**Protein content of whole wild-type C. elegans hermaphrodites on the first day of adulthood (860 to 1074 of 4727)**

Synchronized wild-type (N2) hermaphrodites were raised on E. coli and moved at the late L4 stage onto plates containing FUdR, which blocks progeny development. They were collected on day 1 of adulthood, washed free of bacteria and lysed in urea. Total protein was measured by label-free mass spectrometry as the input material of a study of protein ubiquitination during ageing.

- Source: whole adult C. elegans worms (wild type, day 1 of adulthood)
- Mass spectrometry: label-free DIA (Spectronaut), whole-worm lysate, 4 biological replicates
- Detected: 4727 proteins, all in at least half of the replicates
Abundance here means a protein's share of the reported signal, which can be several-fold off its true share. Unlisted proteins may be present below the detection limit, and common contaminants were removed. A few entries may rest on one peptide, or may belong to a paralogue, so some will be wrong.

860. lsm-6 – LSM Sm-like protein; 0.02%
861. gst-5 – Probable glutathione S-transferase 5; 0.02%
862. map-2 – Methionine aminopeptidase 2; 0.02%
863. CELE_H01G02.1 – Apple domain-containing protein; 0.02%
864. atg-2 – Autophagy-related protein 2; 0.02%
865. hrg-7 – Aspartic protease 10; 0.02%
866. CELE_R08E5.3 – Methyltransferase domain-containing protein; 0.02%
867. snr-1 – Small nuclear ribonucleoprotein Sm D3; 0.02%
868. kin-3 – Casein kinase II subunit alpha; 0.02%
869. CELE_Y66D12A.9 – Proteasome activator complex subunit 3; 0.02%
870. immt-1 – MICOS complex subunit MIC60-1; 0.02%
871. dpy-18 – Prolyl 4-hydroxylase subunit alpha-1; 0.02%
872. ran-4 – Probable nuclear transport factor 2; 0.02%
873. spc-1 – SPeCtrin; 0.02%
874. ddx-17 – DEAD boX helicase homolog; 0.02%
875. bckd-1A – 2-oxoisovalerate dehydrogenase subunit alpha, mitochondrial; 0.02%
876. aly-3 – Ref/ALY RNA export adaptor family; 0.02%
877. trap-3 – TRanslocon-Associated Protein; 0.02%
878. sax-7 – Sensory AXon guidance; 0.02%
879. CELE_F36A2.7 – Cytochrome c oxidase subunit 4; 0.02%
880. ndub-7 – NADH dehydrogenase [ubiquinone] 1 beta subcomplex subunit 7; 0.02%
881. vha-6 – V-type proton ATPase 116 kDa subunit a 3; 0.02%
882. Y37D8A.2 – Putative phospholipase B-like 1; 0.02%
883. act-4 – Actin-4; 0.02%
884. pbs-3 – Proteasome subunit beta type-3; 0.02%
885. haly-1 – Histidine ammonia-lyase; 0.02%
886. prmt-1 – Protein arginine N-methyltransferase 1; 0.02%
887. lap-1 – Leucine aminopeptidase 1; 0.02%
888. cpg-1 – Chondroitin proteoglycan 1; 0.02%
889. adh-5 – Alcohol dehydrogenase class-3; 0.02%
890. ife-3 – Eukaryotic translation initiation factor 4E-3; 0.02%
891. trx-4 – Thioredoxin; 0.02%
892. C18E9.4 – NADH dehydrogenase [ubiquinone] 1 beta subcomplex subunit 3; 0.02%
893. gyg-1 – Glycogenin-1; 0.02%
894. sel-9 – Suppressor/enhancer of lin-12 protein 9; 0.02%
895. uev-1 – Ubiquitin-conjugating enzyme E2 variant 1; 0.02%
896. CELE_F42A10.5 – Protein CDV3 homolog; 0.02%
897. gst-4 – Glutathione S-transferase 4; 0.02%
898. cah-4 – Carbonic AnHydrase; 0.02%
899. lec-10 – Galectin; 0.02%
900. hgo-1 – Homogentisate 1,2-dioxygenase; 0.019%
901. lars-1 – Leucine--tRNA ligase; 0.019%
902. hpo-34 – ZM domain-containing protein; 0.019%
903. lpd-9 – LiPid Depleted; 0.019%
904. mct-6 – MonoCarboxylate Transporter family; 0.019%
905. nuo-3 – NADH Ubiquinone Oxidoreductase; 0.019%
906. CELE_T01D3.6 – IgGFc-binding protein-like; 0.019%
907. snr-2 – Probable small nuclear ribonucleoprotein-associated protein B; 0.019%
908. inos-1 – INOsitol-3-phosphate Synthase; 0.019%
909. CELE_Y73E7A.1 – Coiled-coil domain-containing protein; 0.019%
910. hrp-2 – HnRNP A1 homolog; 0.019%
911. hint-1 – Histidine triad nucleotide-binding protein 1; 0.019%
912. gsy-1 – Glycogen [starch] synthase; 0.019%
913. CELE_ZK6.11 – CUB_2 domain-containing protein; 0.019%
914. try-10 – TRYpsin-like protease; 0.019%
915. rop-1 – RNA-binding protein RO60; 0.019%
916. unc-60 – Actin-depolymerizing factor 2, isoform c; 0.019%
917. grd-3 – GRounDhog (Hedgehog-like family); 0.019%
918. cisd-3.2 – CDGSH Iron Sulfur Domain protein homolog; 0.019%
919. nmt-1 – Probable glycylpeptide N-tetradecanoyltransferase; 0.019%
920. ubl-5 – Ubiquitin-like protein 5; 0.019%
921. C05C10.3 – Probable succinyl-CoA:3-ketoacid coenzyme A transferase, mitochondrial; 0.019%
922. cpi-1 – Cystatin cpi-1; 0.019%
923. CELE_F53H4.2 – DUF19 domain-containing protein; 0.019%
924. CELE_ZK1307.8 – Glucosidase 2 subunit beta; 0.019%
925. cpz-2 – CathePsin Z; 0.019%
926. C32D5.8 – protein-disulfide reductase; 0.019%
927. fars-1 – Phenylalanyl Amino-acyl tRNA Synthetase; 0.019%
928. aagr-2 – Acid Alpha Glucosidase Relate; 0.019%
929. hrpk-1 – Heterogeneous nuclear ribonucleoprotein K homolog; 0.019%
930. rpt-6 – 26S proteasome regulatory subunit 8; 0.019%
931. K11H3.3 – Putative tricarboxylate transport protein, mitochondrial; 0.019%
932. fat-2 – Delta(12) fatty acid desaturase fat-2; 0.019%
933. CELE_Y43F4B.5 – Phosphoglucomutase-2; 0.019%
934. clic-1 – Clathrin light chain; 0.019%
935. dhs-21 – L-xylulose reductase; 0.019%
936. pat-4 – Integrin-linked protein kinase homolog pat-4; 0.019%
937. mca-3 – Calcium-transporting ATPase; 0.019%
938. ZK1320.3 – Uncharacterized protein ZK1320.3; 0.019%
939. sar-1 – Small COPII coat GTPase SAR1; 0.019%
940. ZK512.7 – Uncharacterized protein ZK512.7; 0.019%
941. nud-1 – Aspergillus NUclear Division related; 0.019%
942. CELE_Y45F10D.4 – NIF system FeS cluster assembly NifU N-terminal domain-containing protein; 0.019%
943. dad-1 – Dolichyl-diphosphooligosaccharide--protein glycosyltransferase subunit dad-1; 0.019%
944. unc-44 – Trans-sialidase; 0.018%
945. let-92 – Serine/threonine-protein phosphatase 2A catalytic subunit; 0.018%
946. CELE_T16A9.5 – Membrane transporter protein; 0.018%
947. dkc-1 – Putative H/ACA ribonucleoprotein complex subunit 4; 0.018%
948. usp-14 – Ubiquitin carboxyl-terminal hydrolase 14; 0.018%
949. ivd-1 – IsoValeryl-CoA Dehydrogenase; 0.018%
950. did-2 – Doa4-Independent Degradation, homologous to yeast Did2; 0.018%
951. cco-1 – Cytochrome C Oxidase; 0.018%
952. let-2 – Collagen alpha-2(IV) chain; 0.018%
953. lbp-7 – Fatty acid-binding protein homolog 7; 0.018%
954. mccc-2 – Probable methylcrotonoyl-CoA carboxylase beta chain, mitochondrial; 0.018%
955. kdp-1 – KASH (Klarsicht/ANC-1/Syne Homology) Domain Protein; 0.018%
956. clp-1 – Calpain clp-1; 0.018%
957. ztf-7 – Zinc finger protein ztf-7; 0.018%
958. unc-70 – Spectrin beta chain; 0.018%
959. yif-1 – YIP1-Interacting Factor homolog; 0.018%
960. lam-1 – LAMinin related. See also lmb; 0.018%
961. fars-3 – Phenylalanine--tRNA ligase beta subunit; 0.018%
962. CELE_T02D1.8 – DUF4440 domain-containing protein; 0.018%
963. mtss-1 – Single-stranded DNA-binding protein, mitochondrial; 0.018%
964. cox-17 – Cytochrome OXidase assembly protein; 0.018%
965. eif-2A – Eukaryotic translation initiation factor 2A; 0.018%
966. CELE_Y62H9A.5 – Conserved secreted protein; 0.018%
967. tba-2 – Tubulin alpha-2 chain; 0.018%
968. rpt-4 – Probable 26S proteasome regulatory subunit 10B; 0.018%
969. cbs-1 – Cystathionine beta-synthase cbs-1; 0.018%
970. ubxn-1 – UBX domain-containing protein 1; 0.018%
971. CELE_Y54E5A.5 – Polysaccharide biosynthesis domain-containing protein; 0.018%
972. lsm-7 – LSM Sm-like protein; 0.018%
973. lec-4 – Galectin; 0.018%
974. atln-1 – ATLastiN (Endoplasmic reticulum GTPase) related; 0.018%
975. plin-1 – Perilipin-1 homolog; 0.018%
976. ile-1 – ERGIC-53-like protein; 0.018%
977. CELE_F42G8.10 – NADH dehydrogenase [ubiquinone] 1 beta subcomplex subunit 11, mitochondrial; 0.018%
978. ppm-2 – Probable protein phosphatase 2C T23F11.1; 0.018%
979. ssp-16 – Sperm-specific class P protein 16; 0.017%
980. C39D10.7 – Chitin-binding type-2 domain-containing protein; 0.017%
981. spl-1 – Sphingosine-1-phosphate lyase; 0.017%
982. rpn-12 – 26S proteasome non-ATPase regulatory subunit 8; 0.017%
983. C17H12.8 – CUB-like domain-containing protein; 0.017%
984. D2005.3 – Uncharacterized protein D2005.3; 0.017%
985. ZK673.2 – Probable adenylate kinase isoenzyme ZK673.2; 0.017%
986. cle-1 – CLE-1C protein; 0.017%
987. pqn-52 – Prion-like-(Q/N-rich)-domain-bearing protein; 0.017%
988. bcat-1 – Branched-chain-amino-acid aminotransferase, cytosolic; 0.017%
989. gmps-1 – Probable GMP synthase [glutamine-hydrolyzing]; 0.017%
990. kin-19 – Casein kinase I isoform alpha; 0.017%
991. ifg-1 – Initiation Factor 4G (eIF4G) family; 0.017%
992. ppm-1.G – Protein phosphatase ppm-1.G; 0.017%
993. rpn-10 – 26S proteasome non-ATPase regulatory subunit 4; 0.017%
994. lys-4 – LYSozyme; 0.017%
995. mdt-4 – Mediator of RNA polymerase II transcription subunit 4; 0.017%
996. akap-1 – KH domain-containing protein akap-1; 0.017%
997. rpn-9 – Proteasome Regulatory Particle, Non-ATPase-like; 0.017%
998. ifc-1 – Intermediate filament protein ifc-1; 0.017%
999. CELE_R05F9.6 – phosphoglucomutase (alpha-D-glucose-1,6-bisphosphate-dependent); 0.017%
1000. CELE_W01F3.2 – Uncharacterized protein; 0.017%
1001. CELE_T09B4.5 – Uncharacterized protein; 0.017%
1002. ttr-17 – TransThyretin-Related family domain; 0.017%
1003. CELE_Y71H10B.1 – Cytosolic purine 5'-nucleotidase; 0.017%
1004. tnt-3 – TropoNin T; 0.017%
1005. lsm-4 – Probable U6 snRNA-associated Sm-like protein LSm4; 0.017%
1006. unc-116 – Kinesin heavy chain; 0.017%
1007. magi-1 – MAGI (Membrane Associated Guanylate kinase Inverted) homolog; 0.017%
1008. clec-83 – C-type LECtin; 0.017%
1009. mrps-24 – Small ribosomal subunit protein uS3m; 0.017%
1010. dpy-4 – DumPY: shorter than wild-type; 0.017%
1011. nlp-26 – Neuropeptide-Like Protein; 0.017%
1012. nog-1 – Nucleolar GTP-binding protein 1; 0.017%
1013. fcp-1 – RNA polymerase II subunit A C-terminal domain phosphatase; 0.017%
1014. F09E5.3 – Putative deoxyribose-phosphate aldolase; 0.017%
1015. lbp-3 – Lipid Binding Protein; 0.017%
1016. tppp-1 – Tubulin polymerization-promoting protein homolog; 0.017%
1017. CELE_F46H5.7 – AMPK1_CBM domain-containing protein; 0.017%
1018. puf-12 – Pumilio domain-containing protein 12; 0.017%
1019. alh-4 – Aldehyde dehydrogenase; 0.017%
1020. pbs-4 – Proteasome subunit beta type-2; 0.017%
1021. C06A6.4 – Aminoacylase; 0.017%
1022. nova-1 – NOVA kh (KH) homology domain homolog; 0.017%
1023. asp-4 – Aspartic protease 4; 0.016%
1024. baf-1 – Barrier-to-autointegration factor 1; 0.016%
1025. sft-4 – Surfeit locus protein 4 homolog; 0.016%
1026. dlg-1 – Disks large homolog 1; 0.016%
1027. unc-22 – Twitchin; 0.016%
1028. copg-1 – Probable coatomer subunit gamma; 0.016%
1029. asp-13 – ASpartyl Protease; 0.016%
1030. CELE_Y71H2AM.4 – NADH dehydrogenase [ubiquinone] 1 subunit C2; 0.016%
1031. idhg-2 – Isocitrate dehydrogenase; 0.016%
1032. laf-1 – ATP-dependent RNA helicase laf-1; 0.016%
1033. CELE_Y54G2A.45 – Fungal lipase-type domain-containing protein; 0.016%
1034. CELE_Y44A6D.2 – Antitoxin; 0.016%
1035. cif-1 – COP9/Signalosome and eIF3 complex-shared subunit 1; 0.016%
1036. slc-25a46 – SLC (SoLute Carrier) homolog; 0.016%
1037. CELE_R102.2 – DUF4440 domain-containing protein; 0.016%
1038. CELE_ZK829.7 – Enoyl reductase (ER) domain-containing protein; 0.016%
1039. gpx-5 – Glutathione peroxidase; 0.016%
1040. msp-152 – Major sperm protein 152; 0.016%
1041. sap-49 – Splicing factor 3B subunit 4; 0.016%
1042. cas-1 – Adenylyl cyclase-associated protein; 0.016%
1043. eif-3.C – Eukaryotic translation initiation factor 3 subunit C; 0.016%
1044. nex-3 – Annexin; 0.016%
1045. tbca-1 – Tubulin-specific chaperone A; 0.016%
1046. pfn-3 – Profilin-3; 0.016%
1047. pfd-6 – Probable prefoldin subunit 6; 0.016%
1048. rsp-1 – Probable splicing factor, arginine/serine-rich 1; 0.016%
1049. rab-7 – RAB family; 0.016%
1050. deb-1 – Vinculin; 0.016%
1051. CELE_F56A8.3 – Disease resistance R13L4/SHOC-2-like LRR domain-containing protein; 0.016%
1052. CELE_Y51F10.7 – MD-2-related lipid-recognition domain-containing protein; 0.016%
1053. F26H9.5 – Probable phosphoserine aminotransferase; 0.016%
1054. nlp-40 – Neuropeptide-like peptides nlp-40; 0.016%
1055. eps-8 – EPS (Human endocytosis) related; 0.016%
1056. mpst-1 – Putative thiosulfate sulfurtransferase mpst-1; 0.016%
1057. acs-11 – Fatty Acid CoA Synthetase family; 0.016%
1058. idh-2 – Isocitrate dehydrogenase; 0.016%
1059. spp-14 – SaPosin-like Protein family; 0.016%
1060. cuc-1 – CU (Copper) Chaperonin; 0.016%
1061. CELE_Y47G6A.22 – DeHydrogenases, Short chain; 0.016%
1062. CELE_VF13D12L.3 – Malate dehydrogenase; 0.016%
1063. sec-61.G – Protein transport protein Sec61 subunit gamma; 0.016%
1064. pfd-4 – Probable prefoldin subunit 4; 0.016%
1065. gst-13 – Glutathione S-Transferase; 0.016%
1066. snr-6 – Probable small nuclear ribonucleoprotein E; 0.016%
1067. grsp-4 – Glycine Rich Secreted Protein; 0.016%
1068. CELE_F10E7.5 – Ribosome assembly factor mrt4; 0.016%
1069. gst-38 – Glutathione S-Transferase; 0.016%
1070. hsb-1 – Heat Shock factor Binding protein; 0.016%
1071. let-805 – Myotactin form B; 0.016%
1072. CELE_K09G1.1 – MARVEL domain-containing protein; 0.016%
1073. rpn-3 – 26S proteasome non-ATPase regulatory subunit 3; 0.016%
1074. C14F11.6 – dTDP-4-dehydrorhamnose 3,5-epimerase; 0.016%